**RNF40, E3 ubiquitin-protein ligase BRE1B in Homo sapiens (entries 1 to 234 of 704)**

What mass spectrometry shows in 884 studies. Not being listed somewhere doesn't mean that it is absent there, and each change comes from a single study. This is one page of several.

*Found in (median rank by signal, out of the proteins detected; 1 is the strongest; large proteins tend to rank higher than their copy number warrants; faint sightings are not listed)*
- embryoid bodies | #270 of 7200 (1 study)
- chorionic villi | #180 of 1500 (1 study)
- GSC456 glioblastoma stem cells | #530 of 7000 (1 study)
- NALM-6 cells | #580 of 8100 (1 study)
- TEX cells | #570 of 6800 (1 study)
- fibroblasts (Homo sapiens with Human betaherpesvirus 5) | #600 of 6900 (1 study)
- BT-20 cells | #690 of 8100 (1 study)
- MD55A3 cells | #680 of 7700 (1 study)
- cultured breast cell line | #650 of 6900 (1 study)
- CHME3 cells | #520 of 3800 (1 study)
- KM12L4a cells | #640 of 5600 (1 study)
- SK-MEL-28 cells | #710 of 7000 (2 studies, 350 to 1100)
- KYSE-270 cells | #780 of 8300 (1 study)
- colon submucosa/wall | #470 of 3000 (1 study)
- K029A cells | #700 of 6600 (1 study)
- 1BR3-hTERT cells | #760 of 7400 (1 study)
- foreskin fibroblasts | #770 of 7200 (1 study)
- ovarian clear cell carcinoma cells | #730 of 6100 (1 study)
- Ishikawa cells | #780 of 6800 (1 study)
- MOLT-4 cells | #720 of 5600 (2 studies, 490 to 960)
- HaCaT cells (Homo sapiens with Human alphaherpesvirus 1) | #780 of 5800 (1 study)
- TIG-3 cells | #850 of 6700 (1 study)
- T-ALL cells | #910 of 7500 (1 study)
- MCF7 and T47D cells | #920 of 7400 (1 study)
- iPSC-derived neural cells | #980 of 8300 (1 study)
- tumor | #850 of 6200 (1 study)
- LM2 cells | #940 of 7400 (1 study)
- GP2d cells | #880 of 6200 (1 study)
- iPSC-derived neuronal cells | #1000 of 7600 (1 study)
- renal proximal tubular epithelial cells (Homo sapiens with BK polyomavirus) | #1000 of 7500 (1 study)
- cancer cell lines | #970 of 6900 (2 studies, 850 to 1100)
- SNU-C5 cells (Homo sapiens with Escherichia coli) | #1100 of 9100 (1 study)
- 1321N1 cells | #1200 of 11000 (1 study)
- OCI-Ly1 cells | #1000 of 7900 (1 study)
- renal proximal tubular epithelial cells | #1000 of 7500 (1 study)
- RC-K8 cells | #1100 of 7800 (1 study)
- urothelial cells (Homo sapiens with BK polyomavirus) | #1100 of 7500 (1 study)
- SNU-C5 cells | #1100 of 8000 (1 study)
- COR-L24 cells | #1100 of 8500 (1 study)
- Flp-In T-REx 293 cells | #1100 of 8300 (1 study)
- HEK293T cells (Homo sapiens with Human immunodeficiency virus 1) | #360 of 800 (1 study)
- urothelial cells | #1100 of 7500 (1 study)
- Huh7 cells (Homo sapiens with MERS coronavirus) | #1100 of 6900 (1 study)
- 293T cells (Homo sapiens with Severe acute respiratory syndrome coronavirus 2) | #1100 of 7600 (1 study)
- osteosarcoma cells | #1100 of 7100 (1 study)
- CD34+ hematopoietic stem/progenitor cells | #1100 of 7000 (1 study)
- pancreatic neuroendocrine neoplasm | #1100 of 7000 (1 study)
- VL-17A cells | #1000 of 6100 (1 study)
- mammary epithelial and breast cancer cell lines | #870 of 4300 (1 study)
- MEL202 R625G-DEG cells | #1200 of 7900 (1 study)
- U1 cells (Homo sapiens with Human immunodeficiency virus 1) | #1100 of 6400 (1 study)
- A549-hACE2 cells (Homo sapiens with Severe acute respiratory syndrome coronavirus 2) | #1100 of 6700 (1 study)
- 293T cells | #1200 of 7600 (1 study)
- CD8+ CAR-T cells | #1100 of 6400 (1 study)
- A549-hACE2 cells | #1100 of 6700 (1 study)
- Huh7 cells (Homo sapiens with SARS coronavirus) | #1100 of 6500 (1 study)
- T2 cells | #970 of 4700 (1 study)
- A549-ACE2 cells | #1100 of 5700 (3 studies, 840 to 2400)
- HLE-B3 cells | #960 of 4600 (1 study)
- NCI-H1568 cells | #1200 of 7200 (1 study)
- KBM-7 cells | #1200 of 7500 (1 study)
- LS180 cells | #1500 of 11000 (1 study)
- HEK293T cells (Homo sapiens with Human immunodeficiency virus 2) | #410 of 820 (1 study)
- SK-N-BE(2)-C cells | #1000 of 4700 (1 study)
- TT cells | #1300 of 8100 (1 study)
- U937 cells | #1100 of 5800 (5 studies, 1000 to 1900)
- giant cell tumor of bone cells | #1300 of 7000 (1 study)
- Kasumi-1 cells | #1100 of 5000 (2 studies, 640 to 1500)
- pleura | #1100 of 5500 (1 study)
- A549-ACE2 cells (Homo sapiens with Severe acute respiratory syndrome coronavirus 2) | #1200 of 5700 (3 studies, 930 to 2500)
- SU.86.86 cells | #1400 of 7900 (1 study)
- fibroblasts (Homo sapiens with Murine respirovirus) | #1300 of 7300 (1 study)
- HFFF2 cells (Homo sapiens with Human betaherpesvirus 5) | #1300 of 6800 (1 study)
- HK-2 cells (Homo sapiens with Severe acute respiratory syndrome coronavirus 2) | #1000 of 4300 (1 study)
- fibroblasts | #1300 of 7300 (3 studies, 1300 to 2600)
- A-498 cells | #1400 of 7400 (1 study)
- UT-7 cells | #1200 of 5900 (1 study)
- luminal progenitor cells | #1200 of 5800 (1 study)
- SCC13 cells | #1100 of 4400 (1 study)
- soleus muscle | #1200 of 5800 (1 study)
- ML-2 cells | #1200 of 5800 (1 study)
- HFFF-TERT fibroblasts (Homo sapiens with Human betaherpesvirus 5) | #1400 of 7000 (2 studies, 1300 to 1400)
- NCM460 cells | #600 of 1300 (1 study)
- mesangial cells | #1400 of 6800 (1 study)
- D283 Med cells | #1600 of 9600 (1 study)
- RS4;11 cells | #1300 of 5800 (1 study)
- OCI-AML3 cells | #1300 of 6000 (1 study)
- LS1034 cells | #1500 of 7900 (1 study)
- OECM-1 cells | #1400 of 6700 (1 study)
- MAST109 cells | #1600 of 8700 (1 study)
- ovarian tumor | #1500 of 7300 (3 studies, 1300 to 4100)
- OCI-AML2 cells | #1400 of 6100 (1 study)
- N/TERT-1 keratinocytes | #1500 of 6900 (1 study)
- BT-549 cells | #1500 of 7000 (3 studies, 1000 to 2200)
- hESC-derived organoids | #1500 of 7200 (1 study)
- Hep3B2.1-7 cells | #1500 of 6600 (1 study)
- C-28/I2 cells | #1100 of 3800 (1 study)
- OCI-AML5 cells | #1400 of 5900 (1 study)
- valve interstitial cells | #1600 of 7600 (1 study)
- SK-N-BE(2) cells (Homo sapiens with Human alphaherpesvirus 3) | #1400 of 5600 (1 study)
- endothelial colony forming cells | #1700 of 8300 (1 study)
- SEM cells | #1700 of 8100 (1 study)
- Mast97 cells | #1700 of 8700 (1 study)
- Ewing sarcoma xenograft tumors (Homo sapiens with Mus musculus) | #1400 of 5600 (1 study)
- OVCAR-8 cells | #1500 of 6300 (2 studies, 900 to 2100)
- bone marrow plasma cells | #1400 of 5900 (1 study)
- THP-1 cells (Homo sapiens with Semliki Forest virus) | #1300 of 4900 (1 study)
- A549 cells (Homo sapiens with Simian adenovirus Y25 with Severe acute respiratory syndrome coronavirus 2) | #1500 of 6400 (1 study)
- RKO cells | #1400 of 5200 (9 studies, middle half 760 to 1400)
- Mono-Mac-6 cells | #1500 of 6000 (1 study)
- SW480 and SW620 cells | #1200 of 3700 (1 study)
- MDA-MB-231-LM2 cells | #1400 of 5600 (1 study)
- MRC-5 cells (Homo sapiens with Simian adenovirus Y25 with Severe acute respiratory syndrome coronavirus 2) | #1500 of 5900 (1 study)
- HPAC cells | #1500 of 6100 (1 study)
- colon | #1400 of 5600 (2 studies, 540 to 2400)
- HL-60 cells | #1400 of 5500 (4 studies, 1100 to 2600)
- skull | #1300 of 4200 (2 studies, 1100 to 1400)
- KG-1a cells | #1500 of 6000 (1 study)
- HEL92.1.7 cells | #1500 of 5800 (1 study)
- KG-1 cells | #1500 of 6000 (1 study)
- SW1990 cells | #1600 of 7000 (1 study)
- PLB-985 cells | #1500 of 5900 (1 study)
- NB1 cells | #1800 of 8300 (2 studies, 750 to 2800)
- HFFF-TERT fibroblasts (Homo sapiens with Vaccinia virus) | #1600 of 6900 (2 studies, 1100 to 2100)
- neuroblastoma cells | #1000 of 2700 (2 studies, 990 to 1100)
- mammary xenograft tumor (Homo sapiens with Mus musculus) | #1800 of 8100 (1 study)
- HFFF-TERT fibroblasts | #1600 of 6900 (2 studies, 1200 to 2100)
- HaCaT cells | #1800 of 8400 (3 studies, 840 to 2700)
- OCI cells | #1100 of 2900 (1 study)
- MCF-7 cells | #1500 of 5900 (23 studies, middle half 1100 to 2500)
- spleen | #1100 of 3200 (1 study)
- breast | #1500 of 5900 (1 study)
- tumor pericytes | #1500 of 5600 (1 study)
- HCT116 cells | #1500 of 5400 (30 studies, middle half 1200 to 2000)
- SH-SY5Y cells | #1800 of 7500 (13 studies, middle half 1400 to 2200)
- SNU-423 cells | #1700 of 6600 (1 study)
- naive pluripotent stem cells | #1300 of 4300 (1 study)
- NB4 cells | #1600 of 6000 (1 study)
- SD-1 cells | #1600 of 5700 (1 study)
- SIG-M5 cells | #1600 of 5800 (1 study)
- HEK293A cells | #1400 of 4400 (1 study)
- SK-N-SH cells (Homo sapiens with Severe acute respiratory syndrome coronavirus 2) | #1400 of 4600 (1 study)
- lentoid bodies | #2000 of 8700 (1 study)
- MM6 cells | #1600 of 5900 (1 study)
- 92-1 cells | #1100 of 2900 (1 study)
- JeKo-1 cells | #1600 of 5500 (1 study)
- midbrain organoids | #1700 of 6300 (1 study)
- EOL-1 cells | #1600 of 5900 (1 study)
- osteoblasts | #1800 of 7100 (1 study)
- SK-N-BE(2) cells | #1700 of 6600 (2 studies, 1400 to 2100)
- stem cell-derived cerebral organoids | #1600 of 5600 (1 study)
- Jurkat cells | #1600 of 5600 (19 studies, middle half 1300 to 2100)
- THP-1 cells | #1500 of 5100 (15 studies, middle half 1000 to 2100)
- A549 cells (Homo sapiens with Severe acute respiratory syndrome coronavirus 2) | #1700 of 6000 (2 studies, 1100 to 2300)
- B cells | #1500 of 4900 (2 studies, 1100 to 1900)
- MIA PaCa-2 cells | #1700 of 6100 (9 studies, middle half 1500 to 2000)
- KMS-34 cells | #1500 of 4700 (1 study)
- MOLM-13 cells | #1700 of 5800 (3 studies, 1100 to 3000)
- NCI-H929 cells | #2000 of 8500 (1 study)
- 22Rv1 cells | #1600 of 5600 (6 studies, 950 to 3100)
- PL-21 cells | #1700 of 5700 (1 study)
- MM.1S cells | #1700 of 5600 (8 studies, middle half 1500 to 2400)
- NLF cells | #1300 of 3600 (1 study)
- astrocytes (Homo sapiens with Human immunodeficiency virus 1 with Severe acute respiratory syndrome coronavirus 2) | #1700 of 5600 (1 study)
- gastric cancer cell lines | #1900 of 7500 (1 study)
- MRC-5 cells | #1500 of 4700 (2 studies, 1500 to 1600)
- PNT1A cells | #1600 of 5300 (1 study)
- iPSC-derived cardiac cells | #1900 of 6800 (1 study)
- Expi293F cells | #1300 of 3400 (1 study)
- peripheral blood mononuclear cells | #1800 of 6100 (4 studies, 1000 to 3900)
- SW48 cells | #1300 of 3400 (1 study)
- medulloblastoma | #2000 of 7700 (2 studies, 1900 to 2100)
- hematopoietic stem cells | #1400 of 3500 (1 study)
- colon organoids | #1700 of 5400 (2 studies, 1600 to 1800)
- LN-229 cells | #1200 of 2900 (1 study)
- AMO-1 cells | #1400 of 3900 (2 studies, 840 to 2100)
- LNCaP AI cells | #1900 of 6700 (1 study)
- Ewing sarcoma cells | #2000 of 7300 (1 study)
- SET-2 cells | #1800 of 5900 (1 study)
- MDA-MB-468 cells | #1800 of 6200 (4 studies, 1100 to 2300)
- SW620 cells | #1900 of 6700 (4 studies, 1300 to 3200)
- ME-1 cells | #1800 of 5800 (1 study)
- A549 cells | #1900 of 6700 (20 studies, middle half 1400 to 2900)
- medulloblastoma tumor | #2100 of 8300 (1 study)
- colorectal cancer organoids | #1800 of 6200 (1 study)
- BT-474 cells | #1800 of 5800 (4 studies, 1600 to 3100)
- pericytes (Homo sapiens with Severe acute respiratory syndrome coronavirus 2) | #1900 of 6500 (1 study)
- 451Lu cells | #1500 of 4000 (1 study)
- HT-1080 cells | #1900 of 6600 (4 studies, 1300 to 3200)
- KCNR cells | #2200 of 8700 (1 study)
- HEK293T cells | #1700 of 5400 (44 studies, middle half 1100 to 2200)
- fibroblasts (Homo sapiens with human cytomegalovirus) | #1900 of 6600 (1 study)
- kidney tubular epithelial cells | #2300 of 9200 (1 study)
- SKOV3-IP1 cells | #1900 of 6300 (1 study)
- HFFF2 cells | #1900 of 6700 (1 study)
- prefrontal cortex | #2200 of 8500 (1 study)
- Huh7 cells (Homo sapiens with Severe acute respiratory syndrome coronavirus 2) | #1800 of 5900 (2 studies, 1600 to 2100)
- JJN-3 cells | #2200 of 8400 (1 study)
- iPS cells | #1900 of 6700 (2 studies, 1600 to 2200)
- mesenchymal stem cells | #2000 of 6900 (2 studies, 1900 to 2000)
- pelvis bone marrow | #1800 of 5500 (1 study)
- HEK293 cells | #1900 of 6000 (42 studies, middle half 1200 to 2300)
- Huh7 cells | #2100 of 7500 (8 studies, middle half 1600 to 3500)
- melanoma | #2100 of 7300 (3 studies, 1800 to 3300)
- SKM-1 cells | #1900 of 6000 (1 study)
- intermediate monocytes | #1500 of 4100 (1 study)
- cultured cancer cells | #2200 of 8300 (1 study)
- Calu-3 cells (Homo sapiens with Severe acute respiratory syndrome coronavirus 2) | #2100 of 7400 (3 studies, 1200 to 2900)
- KM12 cells | #1800 of 5500 (2 studies, 1300 to 2300)
- pericytes (Homo sapiens with Human immunodeficiency virus 1 with Severe acute respiratory syndrome coronavirus 2) | #2000 of 6500 (1 study)
- vertebra bone marrow | #1800 of 5400 (1 study)
- vertebra | #1900 of 5700 (1 study)
- astrocytes (Homo sapiens with Severe acute respiratory syndrome coronavirus 2) | #1800 of 5600 (1 study)
- SW1463 cells | #2300 of 8600 (1 study)
- PeTa cells | #1500 of 3700 (1 study)
- WaGa cells (Homo sapiens with Merkel cell polyomavirus) | #1600 of 4200 (1 study)
- pericytes | #2000 of 6500 (1 study)
- HMC3 cells | #2300 of 8200 (1 study)
- NCI-H23 cells | #1900 of 6100 (2 studies, 1600 to 2300)
- Caco-2 cells | #1900 of 5700 (4 studies, 85 to 2500)
- HAP1 cells | #2100 of 7100 (11 studies, middle half 870 to 2700)
- neural stem cells | #2300 of 8400 (2 studies, 2000 to 2600)
- NBL-S cells | #1600 of 3900 (1 study)
- cervical squamous cell carcinoma cells | #2000 of 6300 (1 study)
- iPSC-derived astrocytes (Homo sapiens with JC polyomavirus) | #2200 of 7600 (1 study)
- H9 embryonic stem cells | #1700 of 4600 (1 study)
- induced neurons | #2200 of 7600 (3 studies, 470 to 2700)
- peripheral blood leukemia cells | #1900 of 5600 (3 studies, 1900 to 2300)
- SK-BR-3 cells | #1900 of 5700 (2 studies, 1700 to 2100)
- ARPE-19 cells | #2300 of 8300 (1 study)
- BLM cells | #2200 of 7700 (1 study)
- T-REx-293 cells | #2200 of 7100 (2 studies, 1400 to 2900)
- glioblastoma cells | #2200 of 7200 (3 studies, 1900 to 4100)
- QBI-293 cells | #2100 of 7000 (1 study)